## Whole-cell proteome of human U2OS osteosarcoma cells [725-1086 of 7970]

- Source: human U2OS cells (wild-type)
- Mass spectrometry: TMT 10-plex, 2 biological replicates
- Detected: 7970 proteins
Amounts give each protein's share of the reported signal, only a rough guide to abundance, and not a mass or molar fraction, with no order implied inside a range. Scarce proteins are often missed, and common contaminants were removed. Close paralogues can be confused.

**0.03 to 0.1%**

| gene | accession | protein name |
| --- | --- | --- |
| ACTL6A | O96019 | Actin-like protein 6A |
| ANP32A | P39687 | Acidic leucine-rich nuclear phosphoprotein 32 family member A |
| CAPZB | P47756 | F-actin-capping protein subunit beta |
| CCAR2 | Q8N163 | Cell cycle and apoptosis regulator protein 2 |
| CHERP | Q8IWX8 | Calcium homeostasis endoplasmic reticulum protein |
| CTSD | P07339 | Cathepsin D |
| DEK | P35659 | Protein DEK |
| DKC1 | O60832 | H/ACA ribonucleoprotein complex subunit DKC1 |
| DNAJC13 | O75165 | DnaJ homolog subfamily C member 13 |
| DNAJC8 | O75937 | DnaJ homolog subfamily C member 8 |
| GALNT2 | Q10471 | Polypeptide N-acetylgalactosaminyltransferase 2 |
| GNAI2 | P04899 | Guanine nucleotide-binding protein G(i) subunit alpha-2 |
| GRPEL1 | Q9HAV7 | GrpE protein homolog 1, mitochondrial |
| GTF2I | P78347 | General transcription factor II-I |
| IL18 | Q14116 | Interleukin-18 |
| LMAN1 | P49257 | Protein ERGIC-53 |
| MRTO4 | Q9UKD2 | mRNA turnover protein 4 homolog |
| NUDT5 | Q9UKK9 | ADP-sugar pyrophosphatase |
| OGT | O15294 | UDP-N-acetylglucosamine--peptide N-acetylglucosaminyltransferase 110 kDa subunit |
| PPP2R2A | P63151 | Serine/threonine-protein phosphatase 2A 55 kDa regulatory subunit B alpha isoform |
| PRDX2 | P32119 | Peroxiredoxin-2 |
| PSMA1 | P25786 | Proteasome subunit alpha type-1 |
| RAB5C | P51148 | Ras-related protein Rab-5C |
| RAI14 | Q9P0K7 | Ankycorbin |
| RBM25 | P49756 | RNA-binding protein 25 |
| RFC5 | P40937 | Replication factor C subunit 5 |
| RHOA | P61586 | Transforming protein RhoA |
| RPL11 | P62913 | Large ribosomal subunit protein uL5 |
| S100A11 | P31949 | Protein S100-A11 |
| SMARCC2 | Q8TAQ2 | SWI/SNF complex subunit SMARCC2 |
| SNRNP70 | P08621 | U1 small nuclear ribonucleoprotein 70 kDa |
| SRRM1 | Q8IYB3 | Serine/arginine repetitive matrix protein 1 |
| SRSF9 | Q13242 | Serine/arginine-rich splicing factor 9 |
| TXNL1 | O43396 | Thioredoxin-like protein 1 |
| UBE2I | P63279 | SUMO-conjugating enzyme UBC9 |

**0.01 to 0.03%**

| gene name | accession | protein name |
| --- | --- | --- |
| ABCF1 | Q8NE71 | ATP-binding cassette sub-family F member 1 |
| ACOT1 | Q86TX2 | Acyl-coenzyme A thioesterase 1 |
| ACSL1 | P33121 | Long-chain-fatty-acid--CoA ligase 1 |
| ACSL4 | O60488 | Long-chain-fatty-acid--CoA ligase 4 |
| ACTR2 | P61160 | Actin-related protein 2 |
| ADH5 | P11766 | Alcohol dehydrogenase class-3 |
| ADSL | P30566 | Adenylosuccinate lyase |
| ADSS2 | P30520 | Adenylosuccinate synthetase isozyme 2 |
| AFDN | P55196 | Afadin |
| ALDH2 | P05091 | Aldehyde dehydrogenase, mitochondrial |
| ALYREF | Q86V81 | THO complex subunit 4 |
| ANKRD17 | O75179 | Ankyrin repeat domain-containing protein 17 |
| ANP32E | Q9BTT0 | Acidic leucine-rich nuclear phosphoprotein 32 family member E |
| AP3B1 | O00203 | AP-3 complex subunit beta-1 |
| AP3D1 | O14617 | AP-3 complex subunit delta-1 |
| API5 | Q9BZZ5 | Apoptosis inhibitor 5 |
| ARL8B | Q9NVJ2 | ADP-ribosylation factor-like protein 8B |
| ASPH | Q12797 | Aspartyl/asparaginyl beta-hydroxylase |
| ATAD3A | Q9NVI7 | ATPase family AAA domain-containing protein 3A |
| ATP1B3 | P54709 | Sodium/potassium-transporting ATPase subunit beta-3 |
| ATP2B1 | P20020 | Plasma membrane calcium-transporting ATPase 1 |
| ATP5F1C | P36542 | ATP synthase F(1) complex subunit gamma, mitochondrial |
| ATP5PB | P24539 | ATP synthase peripheral stalk subunit b, mitochondrial |
| ATP5PO | P48047 | ATP synthase peripheral stalk subunit OSCP, mitochondrial |
| ATXN2L | Q8WWM7 | Ataxin-2-like protein |
| BAIAP2 | Q9UQB8 | BAR/IMD domain-containing adapter protein 2 |
| BIRC6 | Q9NR09 | Dual E2 ubiquitin-conjugating enzyme/E3 ubiquitin-protein ligase BIRC6 |
| BRAT1 | Q6PJG6 | Integrator complex assembly factor BRAT1 |
| BRIX1 | Q8TDN6 | Ribosome biogenesis protein BRX1 homolog |
| BUB3 | O43684 | Mitotic checkpoint protein BUB3 |
| BZW1 | Q7L1Q6 | eIF5-mimic protein 2 |
| BZW2 | Q9Y6E2 | eIF5-mimic protein 1 |
| CAT | P04040 | Catalase |
| CCDC47 | Q96A33 | PAT complex subunit CCDC47 |
| CDC37 | Q16543 | Hsp90 co-chaperone Cdc37 |
| CHAMP1 | Q96JM3 | Chromosome alignment-maintaining phosphoprotein 1 |
| CIT | O14578 | Citron Rho-interacting kinase |
| CLASP1 | Q7Z460 | CLIP-associating protein 1 |
| CLPB | Q9H078 | Mitochondrial disaggregase |
| CLUH | O75153 | Clustered mitochondria protein homolog |
| COMT | P21964 | Catechol O-methyltransferase |
| COPS4 | Q9BT78 | COP9 signalosome complex subunit 4 |
| CORO1C | Q9ULV4 | Coronin-1C |
| COX5A | P20674 | Cytochrome c oxidase subunit 5A, mitochondrial |
| CPA4 | Q9UI42 | Carboxypeptidase A4 |
| CPSF3 | Q9UKF6 | Cleavage and polyadenylation specificity factor subunit 3 |
| CRTAP | O75718 | Cartilage-associated protein |
| CSNK2A1/CSNK2A3 | P68400 | Casein kinase II subunit alpha |
| CSNK2B | P67870 | Casein kinase II subunit beta |
| CSTF2 | P33240 | Cleavage stimulation factor subunit 2 |
| CTNNBL1 | Q8WYA6 | Beta-catenin-like protein 1 |
| CTR9 | Q6PD62 | RNA polymerase-associated protein CTR9 homolog |
| CUL1 | Q13616 | Cullin-1 |
| CYB5R3 | P00387 | NADH-cytochrome b5 reductase 3 |
| DAP3 | P51398 | Small ribosomal subunit protein mS29 |
| DARS2 | Q6PI48 | Aspartate--tRNA ligase, mitochondrial |
| DBI | P07108 | Acyl-CoA-binding protein |
| DCTN2 | Q13561 | Dynactin subunit 2 |
| DDX10 | Q13206 | Probable ATP-dependent RNA helicase DDX10 |
| DDX19A | Q9NUU7 | ATP-dependent RNA helicase DDX19A |
| DDX23 | Q9BUQ8 | Probable ATP-dependent RNA helicase DDX23 |
| DDX47 | Q9H0S4 | Probable ATP-dependent RNA helicase DDX47 |
| DDX56 | Q9NY93 | Probable ATP-dependent RNA helicase DDX56 |
| DDX6 | P26196 | Probable ATP-dependent RNA helicase DDX6 |
| DECR1 | Q16698 | 2,4-dienoyl-CoA reductase [(3E)-enoyl-CoA-producing], mitochondrial |
| DIDO1 | Q9BTC0 | Death-inducer obliterator 1 |
| DLD | P09622 | Dihydrolipoyl dehydrogenase, mitochondrial |
| DNAJB1 | P25685 | DnaJ homolog subfamily B member 1 |
| DNAJB11 | Q9UBS4 | DnaJ homolog subfamily B member 11 |
| DNAJC9 | Q8WXX5 | DnaJ homolog subfamily C member 9 |
| DNTTIP2 | Q5QJE6 | Deoxynucleotidyltransferase terminal-interacting protein 2 |
| DPYSL2 | Q16555 | Dihydropyrimidinase-related protein 2 |
| DUT | P33316 | Deoxyuridine 5'-triphosphate nucleotidohydrolase, mitochondrial |
| ECE1 | P42892 | Endothelin-converting enzyme 1 |
| EDC4 | Q6P2E9 | Enhancer of mRNA-decapping protein 4 |
| EEA1 | Q15075 | Early endosome antigen 1 |
| EEF1A2 | Q05639 | Elongation factor 1-alpha 2 |
| EHD4 | Q9H223 | EH domain-containing protein 4 |
| EIF2B1 | Q14232 | Translation initiation factor eIF2B subunit alpha |
| EIF3F | O00303 | Eukaryotic translation initiation factor 3 subunit F |
| EIF3G | O75821 | Eukaryotic translation initiation factor 3 subunit G |
| EIF3H | O15372 | Eukaryotic translation initiation factor 3 subunit H |
| EIF4B | P23588 | Eukaryotic translation initiation factor 4B |
| EIF6 | P56537 | Eukaryotic translation initiation factor 6 |
| ELAC2 | Q9BQ52 | Zinc phosphodiesterase ELAC protein 2 |
| ELAVL1 | Q15717 | ELAV-like protein 1 |
| EPHX1 | P07099 | Epoxide hydrolase 1 |
| ERCC6L | Q2NKX8 | DNA excision repair protein ERCC-6-like |
| ERH | P84090 | Enhancer of rudimentary homolog |
| ESD | P10768 | S-formylglutathione hydrolase |
| EXOSC10 | Q01780 | Exosome complex component 10 |
| FASTKD2 | Q9NYY8 | FAST kinase domain-containing protein 2, mitochondrial |
| FDXR | P22570 | NADPH:adrenodoxin oxidoreductase, mitochondrial |
| FHL2 | Q14192 | Four and a half LIM domains protein 2 |
| FKBP10 | Q96AY3 | Peptidyl-prolyl cis-trans isomerase FKBP10 |
| FLII | Q13045 | Protein flightless-1 homolog |
| FNDC3B | Q53EP0 | Fibronectin type III domain-containing protein 3B |
| FRYL | O94915 | Protein furry homolog-like |
| FXR1 | P51114 | RNA-binding protein FXR1 |
| GDI1 | P31150 | Rab GDP dissociation inhibitor alpha |
| GET3 | O43681 | ATPase GET3 |
| GFM1 | Q96RP9 | Elongation factor G, mitochondrial |
| GIGYF2 | Q6Y7W6 | GRB10-interacting GYF protein 2 |
| GNB1 | P62873 | Guanine nucleotide-binding protein G(I)/G(S)/G(T) subunit beta-1 |
| GOT1 | P17174 | Aspartate aminotransferase, cytoplasmic |
| GRHPR | Q9UBQ7 | Glyoxylate reductase/hydroxypyruvate reductase |
| GSTO1 | P78417 | Glutathione S-transferase omega-1 |
| GTPBP10 | A4D1E9 | GTP-binding protein 10 |
| H2BC21/H2BC11/H2BC3/… | Q16778 | Histone H2B type 2-E |
| H3C1/H3-4/H3-5 | P68431 | Histone H3.1 |
| HARS1 | P12081 | Histidine--tRNA ligase, cytoplasmic |
| HAT1 | O14929 | Histone acetyltransferase type B catalytic subunit |
| HDAC2 | Q92769 | Histone deacetylase 2 |
| HMGA1 | P17096 | High mobility group protein HMG-I/HMG-Y |
| HNRNPH2 | P55795 | Heterogeneous nuclear ribonucleoprotein H2 |
| HSPA14 | Q0VDF9 | Heat shock 70 kDa protein 14 |
| IDE | P14735 | Insulin-degrading enzyme |
| IDH3A | P50213 | Isocitrate dehydrogenase [NAD] subunit alpha, mitochondrial |
| IDH3B | O43837 | Isocitrate dehydrogenase [NAD] subunit beta, mitochondrial |
| IK | Q13123 | Protein Red |
| IPO4 | Q8TEX9 | Importin-4 |
| IPO9 | Q96P70 | Importin-9 |
| KDM1A | O60341 | Lysine-specific histone demethylase 1A |
| KHDRBS1 | Q07666 | KH domain-containing, RNA-binding, signal transduction-associated protein 1 |
| KIF20B | Q96Q89 | Kinesin-like protein KIF20B |
| KIF23 | Q02241 | Kinesin-like protein KIF23 |
| KIF2C | Q99661 | Kinesin-like protein KIF2C |
| KNTC1 | P50748 | Kinetochore-associated protein 1 |
| KPNA6 | O60684 | Importin subunit alpha-7 |
| LACTB | P83111 | Serine beta-lactamase-like protein LACTB, mitochondrial |
| LARP1 | Q6PKG0 | La-related protein 1 |
| LARP4 | Q71RC2 | La-related protein 4 |
| LUZP1 | Q86V48 | Leucine zipper protein 1 |
| MAN2A1 | Q16706 | Alpha-mannosidase 2 |
| MAT2A | P31153 | S-adenosylmethionine synthase isoform type-2 |
| MDC1 | Q14676 | Mediator of DNA damage checkpoint protein 1 |
| ME2 | P23368 | NAD-dependent malic enzyme, mitochondrial |
| METAP2 | P50579 | Methionine aminopeptidase 2 |
| MIA3 | Q5JRA6 | Transport and Golgi organization protein 1 homolog |
| MMS19 | Q96T76 | MMS19 nucleotide excision repair protein homolog |
| MOV10 | Q9HCE1 | Helicase MOV-10 |
| MPRIP | Q6WCQ1 | Myosin phosphatase Rho-interacting protein |
| MRPL15 | Q9P015 | Large ribosomal subunit protein uL15m |
| MRPL37 | Q9BZE1 | Large ribosomal subunit protein mL37 |
| MRPL39 | Q9NYK5 | Large ribosomal subunit protein mL39 |
| MRPS27 | Q92552 | Small ribosomal subunit protein mS27 |
| MRPS5 | P82675 | Small ribosomal subunit protein uS5m |
| MTA2 | O94776 | Metastasis-associated protein MTA2 |
| MTHFD2 | P13995 | Bifunctional methylenetetrahydrofolate dehydrogenase/cyclohydrolase, mitochondrial |
| MTPAP | Q9NVV4 | Poly(A) RNA polymerase, mitochondrial |
| MYBBP1A | Q9BQG0 | Myb-binding protein 1A |
| MYDGF | Q969H8 | Myeloid-derived growth factor |
| MYO6 | Q9UM54 | Unconventional myosin-VI |
| MYOF | Q9NZM1 | Myoferlin |
| NANS | Q9NR45 | N-acetylneuraminate-9-phosphate synthase |
| NAPA | P54920 | Alpha-soluble NSF attachment protein |
| NBAS | A2RRP1 | NBAS subunit of NRZ tethering complex |
| NCAPH | Q15003 | Condensin complex subunit 2 |
| NDUFA9 | Q16795 | NADH dehydrogenase [ubiquinone] 1 alpha subcomplex subunit 9, mitochondrial |
| NDUFS2 | O75306 | NADH dehydrogenase [ubiquinone] iron-sulfur protein 2, mitochondrial |
| NDUFV1 | P49821 | NADH dehydrogenase [ubiquinone] flavoprotein 1, mitochondrial |
| NMT1 | P30419 | Glycylpeptide N-tetradecanoyltransferase 1 |
| NOL10 | Q9BSC4 | Nucleolar protein 10 |
| NOLC1 | Q14978 | Nucleolar and coiled-body phosphoprotein 1 |
| NOP16 | Q9Y3C1 | Nucleolar protein 16 |
| NOP56 | O00567 | Nucleolar protein 56 |
| NPC2 | P61916 | NPC intracellular cholesterol transporter 2 |
| NRDC | O43847 | Nardilysin |
| NUCB2 | P80303 | Nucleobindin-2 |
| NUDT21 | O43809 | Cleavage and polyadenylation specificity factor subunit 5 |
| NUP210 | Q8TEM1 | Nuclear pore membrane glycoprotein 210 |
| NUP54 | Q7Z3B4 | Nucleoporin p54 |
| NUP88 | Q99567 | Nuclear pore complex protein Nup88 |
| NUTF2 | P61970 | Nuclear transport factor 2 |
| NXF1 | Q9UBU9 | Nuclear RNA export factor 1 |
| P3H1 | Q32P28 | Prolyl 3-hydroxylase 1 |
| PABPN1 | Q86U42 | Polyadenylate-binding protein 2 |
| PAFAH1B1 | P43034 | Platelet-activating factor acetylhydrolase IB subunit beta |
| PAK2 | Q13177 | Serine/threonine-protein kinase PAK 2 |
| PBRM1 | Q86U86 | Protein polybromo-1 |
| PC | P11498 | Pyruvate carboxylase, mitochondrial |
| PCK2 | Q16822 | Phosphoenolpyruvate carboxykinase [GTP], mitochondrial |
| PDHA1 | P08559 | Pyruvate dehydrogenase E1 component subunit alpha, somatic form, mitochondrial |
| PDLIM7 | Q9NR12 | PDZ and LIM domain protein 7 |
| PDPR | Q8NCN5 | Pyruvate dehydrogenase phosphatase regulatory subunit, mitochondrial |
| PFDN2 | Q9UHV9 | Prefoldin subunit 2 |
| PFDN5 | Q99471 | Prefoldin subunit 5 |
| PFKP | Q01813 | ATP-dependent 6-phosphofructokinase, platelet type |
| PGM2 | Q96G03 | Phosphopentomutase |
| PLAA | Q9Y263 | Phospholipase A-2-activating protein |
| PLIN2 | Q99541 | Perilipin-2 |
| PLRG1 | O43660 | Pleiotropic regulator 1 |
| PMPCA | Q10713 | Mitochondrial-processing peptidase subunit alpha |
| POGZ | Q7Z3K3 | Pogo transposable element with ZNF domain |
| POLA1 | P09884 | DNA polymerase alpha catalytic subunit |
| POLD1 | P28340 | DNA polymerase delta catalytic subunit |
| POLRMT | O00411 | DNA-directed RNA polymerase, mitochondrial |
| PPAT | Q06203 | Amidophosphoribosyltransferase |
| PPIE | Q9UNP9 | Peptidyl-prolyl cis-trans isomerase E |
| PPIF | P30405 | Peptidyl-prolyl cis-trans isomerase F, mitochondrial |
| PPME1 | Q9Y570 | Protein phosphatase methylesterase 1 |
| PPP4R1 | Q8TF05 | Serine/threonine-protein phosphatase 4 regulatory subunit 1 |
| PPP5C | P53041 | Serine/threonine-protein phosphatase 5 |
| PRDX4 | Q13162 | Peroxiredoxin-4 |
| PREP | P48147 | Prolyl endopeptidase |
| PRMT5 | O14744 | Protein arginine N-methyltransferase 5 |
| PRPF31 | Q8WWY3 | U4/U6 small nuclear ribonucleoprotein Prp31 |
| PRPF6 | O94906 | Pre-mRNA-processing factor 6 |
| PSMB7 | Q99436 | Proteasome subunit beta type-7 |
| PSMD4 | P55036 | 26S proteasome non-ATPase regulatory subunit 4 |
| PSMD6 | Q15008 | 26S proteasome non-ATPase regulatory subunit 6 |
| PSME1 | Q06323 | Proteasome activator complex subunit 1 |
| PSME2 | Q9UL46 | Proteasome activator complex subunit 2 |
| PSME3 | P61289 | Proteasome activator complex subunit 3 |
| PTPN1 | P18031 | Tyrosine-protein phosphatase non-receptor type 1 |
| PTPN11 | Q06124 | Tyrosine-protein phosphatase non-receptor type 11 |
| PYGB | P11216 | Glycogen phosphorylase, brain form |
| RAB11B | Q15907 | Ras-related protein Rab-11B |
| RAB14 | P61106 | Ras-related protein Rab-14 |
| RAB18 | Q9NP72 | Ras-related protein Rab-18 |
| RAB3GAP2 | Q9H2M9 | Rab3 GTPase-activating protein non-catalytic subunit |
| RAC1/RAC3 | P63000 | Ras-related C3 botulinum toxin substrate 1 |
| RAD50 | Q92878 | DNA repair protein RAD50 |
| RAE1 | P78406 | mRNA export factor RAE1 |
| RALY | Q9UKM9 | RNA-binding protein Raly |
| RBM10 | P98175 | RNA-binding protein 10 |
| RBM12 | Q9NTZ6 | RNA-binding protein 12 |
| RBM19 | Q9Y4C8 | Probable RNA-binding protein 19 |
| RBP1 | P09455 | Retinol-binding protein 1 |
| RCC2 | Q9P258 | Protein RCC2 |
| RFC4 | P35249 | Replication factor C subunit 4 |
| RIF1 | Q5UIP0 | Telomere-associated protein RIF1 |
| RNF20 | Q5VTR2 | E3 ubiquitin-protein ligase BRE1A |
| RNMT | O43148 | mRNA cap guanine-N(7) methyltransferase |
| ROCK2 | O75116 | Rho-associated protein kinase 2 |
| RPL10 | P27635 | Large ribosomal subunit protein uL16 |
| RPL12 | P30050 | Large ribosomal subunit protein uL11 |
| RPL13A | P40429 | Large ribosomal subunit protein uL13 |
| RPL15 | P61313 | Large ribosomal subunit protein eL15 |
| RPL21 | P46778 | Large ribosomal subunit protein eL21 |
| RPL23 | P62829 | Large ribosomal subunit protein uL14 |
| RPL27 | P61353 | Large ribosomal subunit protein eL27 |
| RPL6 | Q02878 | Large ribosomal subunit protein eL6 |
| RPS10/RPS10P5 | P46783 | Small ribosomal subunit protein eS10 |
| RPS6 | P62753 | Small ribosomal subunit protein eS6 |
| RRS1 | Q15050 | Ribosome biogenesis regulatory protein homolog |
| RSL1D1 | O76021 | Ribosomal L1 domain-containing protein 1 |
| RTN4 | Q9NQC3 | Reticulon-4 |
| S100A10 | P60903 | Protein S100-A10 |
| SAR1A | Q9NR31 | Small COPII coat GTPase SAR1A |
| SCRIB | Q14160 | Protein scribble homolog |
| SCRN1 | Q12765 | Secernin-1 |
| SEC13 | P55735 | Protein SEC13 homolog |
| SEC24C | P53992 | Protein transport protein Sec24C |
| SET/SETSIP | Q01105 | Protein SET |
| SF3A2 | Q15428 | Splicing factor 3A subunit 2 |
| SIN3A | Q96ST3 | Paired amphipathic helix protein Sin3a |
| SKIC3 | Q6PGP7 | Superkiller complex protein 3 |
| SKP1 | P63208 | S-phase kinase-associated protein 1 |
| SLC25A24 | Q6NUK1 | Mitochondrial adenyl nucleotide antiporter SLC25A24 |
| SLC25A5 | P05141 | ADP/ATP translocase 2 |
| SLIRP | Q9GZT3 | SRA stem-loop-interacting RNA-binding protein, mitochondrial |
| SMARCAD1 | Q9H4L7 | SWI/SNF-related matrix-associated actin-dependent regulator of chromatin subfamily A containing DEAD/H box 1 |
| SMARCE1 | Q969G3 | SWI/SNF-related matrix-associated actin-dependent regulator of chromatin subfamily E member 1 |
| SMS | P52788 | Spermine synthase |
| SNRPA | P09012 | U1 small nuclear ribonucleoprotein A |
| SNRPN/SNRPB | P63162 | Small nuclear ribonucleoprotein-associated protein N |
| SPC24 | Q8NBT2 | Kinetochore protein Spc24 |
| SRM | P19623 | Spermidine synthase |
| SRPRA | P08240 | Signal recognition particle receptor subunit alpha |
| STAG2 | Q8N3U4 | Cohesin subunit SA-2 |
| STAT1 | P42224 | Signal transducer and activator of transcription 1-alpha/beta |
| STAU1 | O95793 | Double-stranded RNA-binding protein Staufen homolog 1 |
| STMN1 | P16949 | Stathmin |
| SUCLG2 | Q96I99 | Succinate--CoA ligase [GDP-forming] subunit beta, mitochondrial |
| SUGT1 | Q9Y2Z0 | Protein SGT1 homolog |
| SVIL | O95425 | Supervillin |
| SYNE1 | Q8NF91 | Nesprin-1 |
| TAGLN | Q01995 | Transgelin |
| TARDBP | Q13148 | TAR DNA-binding protein 43 |
| TBCA | O75347 | Tubulin-specific chaperone A |
| TBRG4 | Q969Z0 | FAST kinase domain-containing protein 4 |
| THBS1 | P07996 | Thrombospondin-1 |
| THOC2 | Q8NI27 | THO complex subunit 2 |
| TIMM44 | O43615 | Mitochondrial import inner membrane translocase subunit TIM44 |
| TM9SF3 | Q9HD45 | Transmembrane 9 superfamily member 3 |
| TMEM43 | Q9BTV4 | Transmembrane protein 43 |
| TMX1 | Q9H3N1 | Thioredoxin-related transmembrane protein 1 |
| TNKS1BP1 | Q9C0C2 | 182 kDa tankyrase-1-binding protein |
| TOMM22 | Q9NS69 | Mitochondrial import receptor subunit TOM22 homolog |
| TOMM34 | Q15785 | Mitochondrial import receptor subunit TOM34 |
| TOMM40 | O96008 | Mitochondrial import receptor subunit TOM40 homolog |
| TOP1 | P11387 | DNA topoisomerase 1 |
| TPD52 | P55327 | Tumor protein D52 |
| TPP2 | P29144 | Tripeptidyl-peptidase 2 |
| TRA2B | P62995 | Transformer-2 protein homolog beta |
| TRIM25 | Q14258 | E3 ubiquitin/ISG15 ligase TRIM25 |
| TRIO | O75962 | Triple functional domain protein |
| TRIP12 | Q14669 | E3 ubiquitin-protein ligase TRIP12 |
| TTLL12 | Q14166 | Tubulin--tyrosine ligase-like protein 12 |
| TWF2 | Q6IBS0 | Twinfilin-2 |
| UAP1 | Q16222 | UDP-N-acetylhexosamine pyrophosphorylase |
| UBAP2L | Q14157 | Ubiquitin-associated protein 2-like |
| UBE2K | P61086 | Ubiquitin-conjugating enzyme E2 K |
| UBE2O | Q9C0C9 | (E3-independent) E2 ubiquitin-conjugating enzyme |
| UBE3A | Q05086 | Ubiquitin-protein ligase E3A |
| UQCRB | P14927 | Cytochrome b-c1 complex subunit 7 |
| UQCRC2 | P22695 | Cytochrome b-c1 complex subunit 2, mitochondrial |
| UQCRFS1/UQCRFS1P1 | P47985 | Cytochrome b-c1 complex subunit Rieske, mitochondrial |
| URB1 | O60287 | Nucleolar pre-ribosomal-associated protein 1 |
| USP15 | Q9Y4E8 | Ubiquitin carboxyl-terminal hydrolase 15 |
| UTP4 | Q969X6 | U3 small nucleolar RNA-associated protein 4 homolog |
| VBP1 | P61758 | Prefoldin subunit 3 |
| VPS13C | Q709C8 | Intermembrane lipid transfer protein VPS13C |
| VPS35 | Q96QK1 | Vacuolar protein sorting-associated protein 35 |
| WARS1 | P23381 | Tryptophan--tRNA ligase, cytoplasmic |
| WBP11 | Q9Y2W2 | WW domain-binding protein 11 |
| XAB2 | Q9HCS7 | Pre-mRNA-splicing factor SYF1 |
| YARS2 | Q9Y2Z4 | Tyrosine--tRNA ligase, mitochondrial |
| YBX3 | P16989 | Y-box-binding protein 3 |
| YME1L1 | Q96TA2 | ATP-dependent zinc metalloprotease YME1L1 |
| YWHAG | P61981 | 14-3-3 protein gamma |
| ZC3H11A | O75152 | Zinc finger CCCH domain-containing protein 11A |
| ZC3H14 | Q6PJT7 | Zinc finger CCCH domain-containing protein 14 |
| ZMPSTE24 | O75844 | CAAX prenyl protease 1 homolog |
| ZNF185 | O15231 | Zinc finger protein 185 |
| ZW10 | O43264 | Centromere/kinetochore protein zw10 homolog |